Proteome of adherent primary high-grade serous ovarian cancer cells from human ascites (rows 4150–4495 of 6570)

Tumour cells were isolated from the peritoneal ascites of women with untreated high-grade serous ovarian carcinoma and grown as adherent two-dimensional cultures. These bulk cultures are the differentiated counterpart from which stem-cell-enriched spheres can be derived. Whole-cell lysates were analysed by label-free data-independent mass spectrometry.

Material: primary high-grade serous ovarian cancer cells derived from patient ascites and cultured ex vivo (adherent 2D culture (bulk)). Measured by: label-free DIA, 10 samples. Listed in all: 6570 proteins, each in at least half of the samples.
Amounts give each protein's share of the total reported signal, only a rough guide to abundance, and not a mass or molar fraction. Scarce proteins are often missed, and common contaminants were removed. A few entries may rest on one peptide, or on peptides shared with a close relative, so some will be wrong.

• PARP14 (Protein mono-ADP-ribosyltransferase PARP14) [Q460N5] — 21 ppm
• PLTP (Phospholipid transfer protein) [P55058] — 21 ppm
• MTMR10 (Myotubularin-related protein 10) [Q9NXD2] — 21 ppm
• EPPK1 (Epiplakin) [P58107] — 21 ppm
• AAK1 (AP2-associated protein kinase 1) [Q2M2I8] — 21 ppm
• RAB6B (Ras-related protein Rab-6B) [Q9NRW1] — 21 ppm
• EMILIN1 (EMILIN-1) [Q9Y6C2] — 21 ppm
• USP24 (Ubiquitin carboxyl-terminal hydrolase 24) [Q9UPU5] — 21 ppm
• ITM2C (Integral membrane protein 2C) [Q9NQX7] — 21 ppm
• CDK18 (Cyclin-dependent kinase 18) [Q07002] — 21 ppm
• RRP1B (Ribosomal RNA processing protein 1 homolog B) [Q14684] — 21 ppm
• NCOR2 (Nuclear receptor corepressor 2) [Q9Y618] — 21 ppm
• AKAP8 (A-kinase anchor protein 8) [O43823] — 21 ppm
• BNIP2 (BCL2/adenovirus E1B 19 kDa protein-interacting protein 2) [Q12982] — 21 ppm
• SLC25A20 (Mitochondrial carnitine/acylcarnitine carrier protein) [O43772] — 21 ppm
• TRNT1 (CCA tRNA nucleotidyltransferase 1, mitochondrial) [Q96Q11] — 21 ppm
• TXNDC15 (Thioredoxin domain-containing protein 15) [Q96J42] — 21 ppm
• URB1 (Nucleolar pre-ribosomal-associated protein 1) [O60287] — 21 ppm
• RBMS3 (RNA-binding motif, single-stranded-interacting protein 3) [Q6XE24] — 21 ppm
• TRIM32 (E3 ubiquitin-protein ligase TRIM32) [Q13049] — 21 ppm
• NCBP2 (Nuclear cap-binding protein subunit 2) [P52298] — 21 ppm
• BICD1 (Protein bicaudal D homolog 1) [Q96G01] — 21 ppm
• MTG1 (Mitochondrial ribosome-associated GTPase 1) [Q9BT17] — 21 ppm
• Mgu (Uroporphyrinogen-III synthase) [P10746] — 21 ppm
• ACAP2 (Arf-GAP with coiled-coil, ANK repeat and PH domain-containing protein 2) [Q15057] — 21 ppm
• CD58 (Lymphocyte function-associated antigen 3) [P19256] — 21 ppm
• GET4 (Golgi to ER traffic protein 4 homolog) [Q7L5D6] — 21 ppm
• USP19 (Ubiquitin carboxyl-terminal hydrolase 19) [O94966] — 21 ppm
• DGLUCY (D-glutamate cyclase, mitochondrial) [Q7Z3D6] — 21 ppm
• CLCN3 (H(+)/Cl(-) exchange transporter 3) [P51790] — 21 ppm
• AVL9 (Late secretory pathway protein AVL9 homolog) [Q8NBF6] — 21 ppm
• GTF3C3 (General transcription factor 3C polypeptide 3) [Q9Y5Q9] — 21 ppm
• HEXIM1 (Protein HEXIM1) [O94992] — 21 ppm
• MVK (Mevalonate kinase) [Q03426] — 21 ppm
• FNTB (Protein farnesyltransferase subunit beta) [P49356] — 21 ppm
• UBAC1 (Ubiquitin-associated domain-containing protein 1) [Q9BSL1] — 21 ppm
• SLAMF9 (SLAM family member 9) [Q96A28] — 21 ppm
• TSEN34 (tRNA-splicing endonuclease subunit Sen34) [Q9BSV6] — 21 ppm
• FARP1 (FERM, ARHGEF and pleckstrin domain-containing protein 1) [Q9Y4F1] — 21 ppm
• MARCKSL1 (MARCKS-related protein) [P49006] — 21 ppm
• BNC1 (Zinc finger protein basonuclin-1) [Q01954] — 21 ppm
• UBR1 (E3 ubiquitin-protein ligase UBR1) [Q8IWV7] — 21 ppm
• TBC1D9B (TBC1 domain family member 9B) [Q66K14] — 21 ppm
• MEIS1 (Homeobox protein Meis1) [O00470] — 21 ppm
• GAS1 (Growth arrest-specific protein 1) [P54826] — 21 ppm
• MRPL57 (Large ribosomal subunit protein mL63) [Q9BQC6] — 21 ppm
• EXT2 (Exostosin-2) [Q93063] — 21 ppm
• CWF19L1 (CWF19-like protein 1) [Q69YN2] — 21 ppm
• DOHH (Deoxyhypusine hydroxylase) [Q9BU89] — 21 ppm
• RTN4IP1 (NAD(P)H oxidoreductase RTN4IP1, mitochondrial) [Q8WWV3] — 21 ppm
• IL6ST (Interleukin-6 receptor subunit beta) [P40189] — 21 ppm
• LRCH2 (Leucine-rich repeat and calponin homology domain-containing protein 2) [Q5VUJ6] — 21 ppm
• YBEY (Endoribonuclease YbeY) [P58557] — 21 ppm
• PTBP3 (Polypyrimidine tract-binding protein 3) [O95758] — 21 ppm
• RWDD4 (RWD domain-containing protein 4) [Q6NW29] — 21 ppm
• SERAC1 (Protein SERAC1) [Q96JX3] — 21 ppm
• ARRB1 (Beta-arrestin-1) [P49407] — 21 ppm
• DHX36 (ATP-dependent DNA/RNA helicase DHX36) [Q9H2U1] — 21 ppm
• BOLA3 (BolA-like protein 3) [Q53S33] — 21 ppm
• SPATS2 (Spermatogenesis-associated serine-rich protein 2) [Q86XZ4] — 21 ppm
• PMM1 (Phosphomannomutase 1) [Q92871] — 21 ppm
• EXOSC1 (Exosome complex component CSL4) [Q9Y3B2] — 21 ppm
• KIFBP (KIF-binding protein) [Q96EK5] — 21 ppm
• NADSYN1 (Glutamine-dependent NAD(+) synthetase) [Q6IA69] — 21 ppm
• PPP1R9B (Neurabin-2) [Q96SB3] — 21 ppm
• RWDD1 (RWD domain-containing protein 1) [Q9H446] — 21 ppm
• NSUN4 (5-cytosine rRNA methyltransferase NSUN4) [Q96CB9] — 21 ppm
• LRRC40 (Leucine-rich repeat-containing protein 40) [Q9H9A6] — 21 ppm
• BAZ1B (Tyrosine-protein kinase BAZ1B) [Q9UIG0] — 21 ppm
• AXL (Tyrosine-protein kinase receptor UFO) [P30530] — 21 ppm
• CDKN2A (Cyclin-dependent kinase inhibitor 2A) [P42771] — 21 ppm
• PYGO2 (Pygopus homolog 2) [Q9BRQ0] — 21 ppm
• PPP1R13L (RelA-associated inhibitor) [Q8WUF5] — 21 ppm
• ARHGAP29 (Rho GTPase-activating protein 29) [Q52LW3] — 21 ppm
• MCUB (Calcium uniporter regulatory subunit MCUb, mitochondrial) [Q9NWR8] — 21 ppm
• CDK9 (Cyclin-dependent kinase 9) [P50750] — 21 ppm
• COG8 (Conserved oligomeric Golgi complex subunit 8) [Q96MW5] — 21 ppm
• LIG3 (DNA ligase 3) [P49916] — 21 ppm
• STK4 (Serine/threonine-protein kinase 4) [Q13043] — 21 ppm
• NCAPD2 (Condensin complex subunit 1) [Q15021] — 21 ppm
• NMNAT1 (Nicotinamide/nicotinic acid mononucleotide adenylyltransferase 1) [Q9HAN9] — 21 ppm
• UTP6 (U3 small nucleolar RNA-associated protein 6 homolog) [Q9NYH9] — 21 ppm
• TXNDC9 (Thioredoxin domain-containing protein 9) [O14530] — 21 ppm
• WDR47 (WD repeat-containing protein 47) [O94967] — 21 ppm
• DDX56 (Probable ATP-dependent RNA helicase DDX56) [Q9NY93] — 21 ppm
• TIMM21 (Mitochondrial import inner membrane translocase subunit Tim21) [Q9BVV7] — 21 ppm
• TSTD1 (Thiosulfate:glutathione sulfurtransferase) [Q8NFU3] — 21 ppm
• AKR1B10 (Aldo-keto reductase family 1 member B10) [O60218] — 21 ppm
• SMYD5 (Protein-lysine N-trimethyltransferase SMYD5) [Q6GMV2] — 21 ppm
• TUBGCP3 (Gamma-tubulin complex component 3) [Q96CW5] — 21 ppm
• CERS5 (Ceramide synthase 5) [Q8N5B7] — 21 ppm
• PPP4R3A (Serine/threonine-protein phosphatase 4 regulatory subunit 3A) [Q6IN85] — 21 ppm
• GOLGA5 (Golgin subfamily A member 5) [Q8TBA6] — 21 ppm
• RSPRY1 (RING finger and SPRY domain-containing protein 1) [Q96DX4] — 21 ppm
• HNRNPLL (Heterogeneous nuclear ribonucleoprotein L-like) [Q8WVV9] — 21 ppm
• TBL3 (Transducin beta-like protein 3) [Q12788] — 21 ppm
• NUS1 (Dehydrodolichyl diphosphate synthase complex subunit NUS1) [Q96E22] — 21 ppm
• ANLN (Anillin) [Q9NQW6] — 21 ppm
• PDS5A (Sister chromatid cohesion protein PDS5 homolog A) [Q29RF7] — 21 ppm
• RRP8 (Ribosomal RNA-processing protein 8) [O43159] — 21 ppm
• SLC35D1 (Nucleotide sugar transporter SLC35D1) [Q9NTN3] — 20 ppm
• CD7 (T-cell antigen CD7) [P09564] — 20 ppm
• TPRN (Taperin) [Q4KMQ1] — 20 ppm
• EIPR1 (EARP and GARP complex-interacting protein 1) [Q53HC9] — 20 ppm
• SEMA3B (Semaphorin-3B) [Q13214] — 20 ppm
• SMAD3 (Mothers against decapentaplegic homolog 3) [P84022] — 20 ppm
• EXOC8 (Exocyst complex component 8) [Q8IYI6] — 20 ppm
• PRP4K (Serine/threonine-protein kinase PRP4 homolog) [Q13523] — 20 ppm
• ADAP1 (Arf-GAP with dual PH domain-containing protein 1) [O75689] — 20 ppm
• FPGS (Folylpolyglutamate synthase, mitochondrial) [Q05932] — 20 ppm
• AAMP (Angio-associated migratory cell protein) [Q13685] — 20 ppm
• SCPEP1 (Retinoid-inducible serine carboxypeptidase) [Q9HB40] — 20 ppm
• SARM1 (NAD(+) hydrolase SARM1) [Q6SZW1] — 20 ppm
• USP54 (Ubiquitin carboxyl-terminal hydrolase 54) [Q70EL1] — 20 ppm
• CPSF2 (Cleavage and polyadenylation specificity factor subunit 2) [Q9P2I0] — 20 ppm
• LRRC8D (Volume-regulated anion channel subunit LRRC8D) [Q7L1W4] — 20 ppm
• ELAC2 (Zinc phosphodiesterase ELAC protein 2) [Q9BQ52] — 20 ppm
• MAN1A2 (Mannosyl-oligosaccharide 1,2-alpha-mannosidase IB) [O60476] — 20 ppm
• PDLIM3 (PDZ and LIM domain protein 3) [Q53GG5] — 20 ppm
• DDX20 (Probable ATP-dependent RNA helicase DDX20) [Q9UHI6] — 20 ppm
• ARMC6 (Armadillo repeat-containing protein 6) [Q6NXE6] — 20 ppm
• TUSC2 (Tumor suppressor candidate 2) [O75896] — 20 ppm
• PDRG1 (p53 and DNA damage-regulated protein 1) [Q9NUG6] — 20 ppm
• PPP1R11 (E3 ubiquitin-protein ligase PPP1R11) [O60927] — 20 ppm
• PIH1D1 (PIH1 domain-containing protein 1) [Q9NWS0] — 20 ppm
• MRPL10 (Large ribosomal subunit protein uL10m) [Q7Z7H8] — 20 ppm
• METTL3 (N(6)-adenosine-methyltransferase catalytic subunit METTL3) [Q86U44] — 20 ppm
• EGLN1 (Egl nine homolog 1) [Q9GZT9] — 20 ppm
• BRCC3 (Lys-63-specific deubiquitinase BRCC36) [P46736] — 20 ppm
• SMAD4 (Mothers against decapentaplegic homolog 4) [Q13485] — 20 ppm
• RBM22 (Pre-mRNA-splicing factor RBM22) [Q9NW64] — 20 ppm
• PRMT3 (Protein arginine N-methyltransferase 3) [O60678] — 20 ppm
• PWP2 (Periodic tryptophan protein 2 homolog) [Q15269] — 20 ppm
• ERO1B (ERO1-like protein beta) [Q86YB8] — 20 ppm
• FAM210A (Protein FAM210A) [Q96ND0] — 20 ppm
• CORO2B (Coronin-2B) [Q9UQ03] — 20 ppm
• LHPP (Phospholysine phosphohistidine inorganic pyrophosphate phosphatase) [Q9H008] — 20 ppm
• TMEM154 (Transmembrane protein 154) [Q6P9G4] — 20 ppm
• GOLM1 (Golgi membrane protein 1) [Q8NBJ4] — 20 ppm
• CRMP1 (Dihydropyrimidinase-related protein 1) [Q14194] — 20 ppm
• MAP3K7 (Mitogen-activated protein kinase kinase kinase 7) [O43318] — 20 ppm
• PIP4K2B (Phosphatidylinositol 5-phosphate 4-kinase type-2 beta) [P78356] — 20 ppm
• MTOR (Serine/threonine-protein kinase mTOR) [P42345] — 20 ppm
• TNFRSF10A (Tumor necrosis factor receptor superfamily member 10A) [O00220] — 20 ppm
• GNPAT (Dihydroxyacetone phosphate acyltransferase) [O15228] — 20 ppm
• CDKN1A (Cyclin-dependent kinase inhibitor 1) [P38936] — 20 ppm
• ANKZF1 (tRNA endonuclease ANKZF1) [Q9H8Y5] — 20 ppm
• PCTP (Phosphatidylcholine transfer protein) [Q9UKL6] — 20 ppm
• KYNU (Kynureninase) [Q16719] — 20 ppm
• VPS8 (Vacuolar protein sorting-associated protein 8 homolog) [Q8N3P4] — 20 ppm
• BORCS6 (BLOC-1-related complex subunit 6) [Q96GS4] — 20 ppm
• WDFY3 (WD repeat and FYVE domain-containing protein 3) [Q8IZQ1] — 20 ppm
• NDN (Necdin) [Q99608] — 20 ppm
• PIK3R4 (Phosphoinositide 3-kinase regulatory subunit 4) [Q99570] — 20 ppm
• DOCK6 (Dedicator of cytokinesis protein 6) [Q96HP0] — 20 ppm
• RPAP3 (RNA polymerase II-associated protein 3) [Q9H6T3] — 20 ppm
• C11orf98 (Uncharacterized protein C11orf98) [E9PRG8] — 20 ppm
• SHPK (Sedoheptulokinase) [Q9UHJ6] — 20 ppm
• FOXRED1 (FAD-dependent oxidoreductase domain-containing protein 1) [Q96CU9] — 20 ppm
• B4GALT7 (Beta-1,4-galactosyltransferase 7) [Q9UBV7] — 20 ppm
• NAXD (ATP-dependent (S)-NAD(P)H-hydrate dehydratase) [Q8IW45] — 20 ppm
• CRISPLD2 (Cysteine-rich secretory protein LCCL domain-containing 2) [Q9H0B8] — 20 ppm
• SCRN2 (Secernin-2) [Q96FV2] — 20 ppm
• NACC1 (Nucleus accumbens-associated protein 1) [Q96RE7] — 20 ppm
• PDXP (Chronophin) [Q96GD0] — 20 ppm
• NUP42 (Nucleoporin NUP42) [O15504] — 20 ppm
• CCNY (Cyclin-Y) [Q8ND76] — 20 ppm
• ENTPD5 (Nucleoside diphosphate phosphatase ENTPD5) [O75356] — 20 ppm
• PHKA2 (Phosphorylase b kinase regulatory subunit alpha, liver isoform) [P46019] — 20 ppm
• SRA1 (Steroid receptor RNA activator 1) [Q9HD15] — 20 ppm
• ORC4 (Origin recognition complex subunit 4) [O43929] — 20 ppm
• EHMT1 (Histone-lysine N-methyltransferase EHMT1) [Q9H9B1] — 20 ppm
• CNRIP1 (CB1 cannabinoid receptor-interacting protein 1) [Q96F85] — 20 ppm
• SDC4 (Syndecan-4) [P31431] — 20 ppm
• DHRSX (Polyprenol dehydrogenase) [Q8N5I4] — 20 ppm
• DOCK11 (Dedicator of cytokinesis protein 11) [Q5JSL3] — 20 ppm
• GNB1L (Guanine nucleotide-binding protein subunit beta-like protein 1) [Q9BYB4] — 20 ppm
• EDC3 (Enhancer of mRNA-decapping protein 3) [Q96F86] — 20 ppm
• EXOSC7 (Exosome complex component RRP42) [Q15024] — 20 ppm
• ZNF148 (Zinc finger protein 148) [Q9UQR1] — 20 ppm
• CPSF1 (Cleavage and polyadenylation specificity factor subunit 1) [Q10570] — 20 ppm
• LZTFL1 (Leucine zipper transcription factor-like protein 1) [Q9NQ48] — 20 ppm
• SMARCB1 (SWI/SNF-related matrix-associated actin-dependent regulator of chromatin subfamily B member 1) [Q12824] — 20 ppm
• BCAM (Basal cell adhesion molecule) [P50895] — 20 ppm
• COPRS (Coordinator of PRMT5 and differentiation stimulator) [Q9NQ92] — 20 ppm
• IGF1R (Insulin-like growth factor 1 receptor) [P08069] — 20 ppm
• CHPF2 (Chondroitin sulfate glucuronyltransferase) [Q9P2E5] — 20 ppm
• EPB41L5 (Band 4.1-like protein 5) [Q9HCM4] — 20 ppm
• SECTM1 (Secreted and transmembrane protein 1) [Q8WVN6] — 20 ppm
• KIAA1217 (Sickle tail protein homolog) [Q5T5P2] — 20 ppm
• CHERP (Calcium homeostasis endoplasmic reticulum protein) [Q8IWX8] — 20 ppm
• PCMTD1 (Protein-L-isoaspartate O-methyltransferase domain-containing protein 1) [Q96MG8] — 20 ppm
• WNK4 (Serine/threonine-protein kinase WNK4) [Q96J92] — 20 ppm
• CDC23 (Cell division cycle protein 23 homolog) [Q9UJX2] — 20 ppm
• BET1L (BET1-like protein) [Q9NYM9] — 20 ppm
• CSTF1 (Cleavage stimulation factor subunit 1) [Q05048] — 20 ppm
• C1QTNF1 (Complement C1q tumor necrosis factor-related protein 1) [Q9BXJ1] — 20 ppm
• STK3 (Serine/threonine-protein kinase 3) [Q13188] — 20 ppm
• TBC1D2B (TBC1 domain family member 2B) [Q9UPU7] — 20 ppm
• PIP4P2 (Type 2 phosphatidylinositol 4,5-bisphosphate 4-phosphatase) [Q8N4L2] — 20 ppm
• BUD23 (18S rRNA (guanine-N(7))-methyltransferase) [O43709] — 20 ppm
• EPB41 (Protein 4.1) [P11171] — 20 ppm
• RAB3B (Ras-related protein Rab-3B) [P20337] — 20 ppm
• AGPAT3 (1-acyl-sn-glycerol-3-phosphate acyltransferase gamma) [Q9NRZ7] — 20 ppm
• NAA20 (N-alpha-acetyltransferase 20) [P61599] — 20 ppm
• EPHA4 (Ephrin type-A receptor 4) [P54764] — 20 ppm
• GNB4 (Guanine nucleotide-binding protein subunit beta-4) [Q9HAV0] — 20 ppm
• GYPC (Glycophorin-C) [P04921] — 20 ppm
• PNO1 (RNA-binding protein PNO1) [Q9NRX1] — 20 ppm
• BLOC1S2 (Biogenesis of lysosome-related organelles complex 1 subunit 2) [Q6QNY1] — 20 ppm
• FAM167A (Protein FAM167A) [Q96KS9] — 20 ppm
• SEPTIN6 (Septin-6) [Q14141] — 20 ppm
• PXK (PX domain-containing protein kinase-like protein) [Q7Z7A4] — 20 ppm
• PUS7 (Pseudouridylate synthase 7 homolog) [Q96PZ0] — 20 ppm
• BDKRB1 (B1 bradykinin receptor) [P46663] — 19 ppm
• TAPT1 (Transmembrane anterior posterior transformation protein 1 homolog) [Q6NXT6] — 19 ppm
• EXOSC6 (Exosome complex component MTR3) [Q5RKV6] — 19 ppm
• FBP1 (Fructose-1,6-bisphosphatase 1) [P09467] — 19 ppm
• MAN1A1 (Mannosyl-oligosaccharide 1,2-alpha-mannosidase IA) [P33908] — 19 ppm
• ATP9A (Probable phospholipid-transporting ATPase IIA) [O75110] — 19 ppm
• MARK2 (Serine/threonine-protein kinase MARK2) [Q7KZI7] — 19 ppm
• COG2 (Conserved oligomeric Golgi complex subunit 2) [Q14746] — 19 ppm
• ADARB1 (Double-stranded RNA-specific editase 1) [P78563] — 19 ppm
• POLR2M (DNA-directed RNA polymerase II subunit GRINL1A) [P0CAP2] — 19 ppm
• PDE5A (cGMP-specific 3',5'-cyclic phosphodiesterase) [O76074] — 19 ppm
• CNN1 (Calponin-1) [P51911] — 19 ppm
• ARL15 (ADP-ribosylation factor-like protein 15) [Q9NXU5] — 19 ppm
• PIP4P1 (Type 1 phosphatidylinositol 4,5-bisphosphate 4-phosphatase) [Q86T03] — 19 ppm
• CHST2 (Carbohydrate sulfotransferase 2) [Q9Y4C5] — 19 ppm
• GLA (Alpha-galactosidase A) [P06280] — 19 ppm
• RAB4B (Ras-related protein Rab-4B) [P61018] — 19 ppm
• CPEB4 (Cytoplasmic polyadenylation element-binding protein 4) [Q17RY0] — 19 ppm
• EXOSC2 (Exosome complex component RRP4) [Q13868] — 19 ppm
• COMMD7 (COMM domain-containing protein 7) [Q86VX2] — 19 ppm
• COMMD5 (COMM domain-containing protein 5) [Q9GZQ3] — 19 ppm
• MED25 (Mediator of RNA polymerase II transcription subunit 25) [Q71SY5] — 19 ppm
• SYF2 (Pre-mRNA-splicing factor SYF2) [O95926] — 19 ppm
• AKAP8L (A-kinase anchor protein 8-like) [Q9ULX6] — 19 ppm
• SNF8 (Vacuolar-sorting protein SNF8) [Q96H20] — 19 ppm
• IWS1 (Protein IWS1 homolog) [Q96ST2] — 19 ppm
• STX4 (Syntaxin-4) [Q12846] — 19 ppm
• ADAMTS2 (A disintegrin and metalloproteinase with thrombospondin motifs 2) [O95450] — 19 ppm
• TBC1D10A (TBC1 domain family member 10A) [Q9BXI6] — 19 ppm
• TRIM13 (E3 ubiquitin-protein ligase TRIM13) [O60858] — 19 ppm
• MAPRE2 (Microtubule-associated protein RP/EB family member 2) [Q15555] — 19 ppm
• ZDHHC13 (Palmitoyltransferase ZDHHC13) [Q8IUH4] — 19 ppm
• AFDN (Afadin) [P55196] — 19 ppm
• BAG1 (BAG family molecular chaperone regulator 1) [Q99933] — 19 ppm
• TPRKB (EKC/KEOPS complex subunit TPRKB) [Q9Y3C4] — 19 ppm
• ARPIN (Arpin) [Q7Z6K5] — 19 ppm
• RABGEF1 (Rab5 GDP/GTP exchange factor) [Q9UJ41] — 19 ppm
• SMPD4 (Sphingomyelin phosphodiesterase 4) [Q9NXE4] — 19 ppm
• ACSS3 (Acyl-CoA synthetase short-chain family member 3, mitochondrial) [Q9H6R3] — 19 ppm
• INTS13 (Integrator complex subunit 13) [Q9NVM9] — 19 ppm
• WDR48 (WD repeat-containing protein 48) [Q8TAF3] — 19 ppm
• TCEAL4 (Transcription elongation factor A protein-like 4) [Q96EI5] — 19 ppm
• TM7SF3 (Transmembrane 7 superfamily member 3) [Q9NS93] — 19 ppm
• DIAPH3 (Protein diaphanous homolog 3) [Q9NSV4] — 19 ppm
• MICU2 (Calcium uptake protein 2, mitochondrial) [Q8IYU8] — 19 ppm
• ACOT2 (Acyl-coenzyme A thioesterase 2, mitochondrial) [P49753] — 19 ppm
• NFATC4 (Nuclear factor of activated T-cells, cytoplasmic 4) [Q14934] — 19 ppm
• DAP (Death-associated protein 1) [P51397] — 19 ppm
• SLC44A1 (Choline transporter-like protein 1) [Q8WWI5] — 19 ppm
• JUN (Transcription factor Jun) [P05412] — 19 ppm
• KCNAB2 (Voltage-gated potassium channel subunit beta-2) [Q13303] — 19 ppm
• DNAJB12 (DnaJ homolog subfamily B member 12) [Q9NXW2] — 19 ppm
• MTMR12 (Myotubularin-related protein 12) [Q9C0I1] — 19 ppm
• MTPAP (Poly(A) RNA polymerase, mitochondrial) [Q9NVV4] — 19 ppm
• DCAF6 (DDB1- and CUL4-associated factor 6) [Q58WW2] — 19 ppm
• ANKLE2 (Ankyrin repeat and LEM domain-containing protein 2) [Q86XL3] — 19 ppm
• TCF25 (Ribosome quality control complex subunit TCF25) [Q9BQ70] — 19 ppm
• UBE4B (Ubiquitin conjugation factor E4 B) [O95155] — 19 ppm
• AHR (Aryl hydrocarbon receptor) [P35869] — 19 ppm
• VPS51 (Vacuolar protein sorting-associated protein 51 homolog) [Q9UID3] — 19 ppm
• BCL9L (B-cell CLL/lymphoma 9-like protein) [Q86UU0] — 19 ppm
• INTS10 (Integrator complex subunit 10) [Q9NVR2] — 19 ppm
• CHMP4A (Charged multivesicular body protein 4a) [Q9BY43] — 19 ppm
• WARS2 (Tryptophan--tRNA ligase, mitochondrial) [Q9UGM6] — 19 ppm
• EIF2AK4 (eIF-2-alpha kinase GCN2) [Q9P2K8] — 19 ppm
• GPALPP1 (GPALPP motifs-containing protein 1) [Q8IXQ4] — 19 ppm
• ATPAF1 (ATP synthase mitochondrial F1 complex assembly factor 1) [Q5TC12] — 19 ppm
• GDAP2 (Ganglioside-induced differentiation-associated protein 2) [Q9NXN4] — 19 ppm
• GALM (Galactose mutarotase) [Q96C23] — 19 ppm
• MMP2 (72 kDa type IV collagenase) [P08253] — 19 ppm
• FAM3A (Protein FAM3A) [P98173] — 19 ppm
• HIGD2A (HIG1 domain family member 2A, mitochondrial) [Q9BW72] — 19 ppm
• MED15 (Mediator of RNA polymerase II transcription subunit 15) [Q96RN5] — 19 ppm
• CCDC137 (Coiled-coil domain-containing protein 137) [Q6PK04] — 19 ppm
• TOR1B (Torsin-1B) [O14657] — 19 ppm
• CHMP7 (Charged multivesicular body protein 7) [Q8WUX9] — 19 ppm
• AFG2B (ATPase family gene 2 protein homolog B) [Q9BVQ7] — 19 ppm
• SYNE3 (Nesprin-3) [Q6ZMZ3] — 19 ppm
• C1S (Complement C1s subcomponent) [P09871] — 19 ppm
• WDR6 (tRNA (34-2'-O)-methyltransferase regulator WDR6) [Q9NNW5] — 19 ppm
• PRR15 (Proline-rich protein 15) [Q8IV56] — 19 ppm
• TSC2 (Tuberin) [P49815] — 19 ppm
• FHOD1 (FH1/FH2 domain-containing protein 1) [Q9Y613] — 19 ppm
• RBBP5 (Retinoblastoma-binding protein 5) [Q15291] — 19 ppm
• RNF20 (E3 ubiquitin-protein ligase BRE1A) [Q5VTR2] — 19 ppm
• INTS6 (Integrator complex subunit 6) [Q9UL03] — 19 ppm
• ASMTL (Probable bifunctional dTTP/UTP pyrophosphatase/methyltransferase protein) [O95671] — 19 ppm
• UHRF2 (E3 ubiquitin-protein ligase UHRF2) [Q96PU4] — 19 ppm
• CBLB (E3 ubiquitin-protein ligase CBL-B) [Q13191] — 19 ppm
• GID8 (Glucose-induced degradation protein 8 homolog) [Q9NWU2] — 19 ppm
• TFB1M (Dimethyladenosine transferase 1, mitochondrial) [Q8WVM0] — 19 ppm
• ICMT (Protein-S-isoprenylcysteine O-methyltransferase) [O60725] — 19 ppm
• CYBA (Cytochrome b-245 light chain) [P13498] — 19 ppm
• GPR180 (Integral membrane protein GPR180) [Q86V85] — 19 ppm
• PTER (N-acetyltaurine hydrolase) [Q96BW5] — 19 ppm
• GNAS (Guanine nucleotide-binding protein G(s) subunit alpha isoforms short) [P63092] — 19 ppm
• PYURF (Protein preY, mitochondrial) [Q96I23] — 19 ppm
• NBEAL1 (Neurobeachin-like protein 1) [Q6ZS30] — 19 ppm
• SCAF4 (SR-related and CTD-associated factor 4) [O95104] — 19 ppm
• ARHGEF5 (Rho guanine nucleotide exchange factor 5) [Q12774] — 19 ppm
• UXT (Protein UXT) [Q9UBK9] — 19 ppm
• RIOK3 (Serine/threonine-protein kinase RIO3) [O14730] — 19 ppm
• MTHFD2 (Bifunctional methylenetetrahydrofolate dehydrogenase/cyclohydrolase, mitochondrial) [P13995] — 19 ppm
• MYH14 (Myosin-14) [Q7Z406] — 19 ppm
• TMEM168 (Transmembrane protein 168) [Q9H0V1] — 19 ppm
• NELFB (Negative elongation factor B) [Q8WX92] — 19 ppm
• ATG5 (Autophagy protein 5) [Q9H1Y0] — 19 ppm
• QTRT2 (Queuine tRNA-ribosyltransferase accessory subunit 2) [Q9H974] — 19 ppm
• ITPRID2 (Protein ITPRID2) [P28290] — 19 ppm
• GOLPH3L (Golgi phosphoprotein 3-like) [Q9H4A5] — 19 ppm
• CORO7 (Coronin-7) [P57737] — 19 ppm
• NDUFA11 (NADH dehydrogenase [ubiquinone] 1 alpha subcomplex subunit 11) [Q86Y39] — 19 ppm
• CCDC127 (Coiled-coil domain-containing protein 127) [Q96BQ5] — 19 ppm
• SNX25 (Sorting nexin-25) [Q9H3E2] — 19 ppm
• RPTOR (Regulatory-associated protein of mTOR) [Q8N122] — 19 ppm
• GOLGA4 (Golgin subfamily A member 4) [Q13439] — 19 ppm
• MGLL (Monoglyceride lipase) [Q99685] — 19 ppm
• PHKG2 (Phosphorylase b kinase gamma catalytic chain, liver/testis isoform) [P15735] — 19 ppm
• MGARP (Protein MGARP) [Q8TDB4] — 19 ppm
• INTS14 (Integrator complex subunit 14) [Q96SY0] — 19 ppm
• DDB2 (DNA damage-binding protein 2) [Q92466] — 19 ppm
• FAF1 (FAS-associated factor 1) [Q9UNN5] — 19 ppm
• UBR2 (E3 ubiquitin-protein ligase UBR2) [Q8IWV8] — 19 ppm
• WHRN (Whirlin) [Q9P202] — 19 ppm
• DNAJB2 (DnaJ homolog subfamily B member 2) [P25686] — 19 ppm
• GSTT1 (Glutathione S-transferase theta-1) [P30711] — 19 ppm
• UBE2G1 (Ubiquitin-conjugating enzyme E2 G1) [P62253] — 19 ppm
• ACP6 (Lysophosphatidic acid phosphatase type 6) [Q9NPH0] — 19 ppm
• WDR55 (WD repeat-containing protein 55) [Q9H6Y2] — 19 ppm
• PIGO (GPI ethanolamine phosphate transferase 3, catalytic subunit) [Q8TEQ8] — 19 ppm
• MECR (Enoyl-[acyl-carrier-protein] reductase, mitochondrial) [Q9BV79] — 19 ppm
• IREB2 (Iron-responsive element-binding protein 2) [P48200] — 19 ppm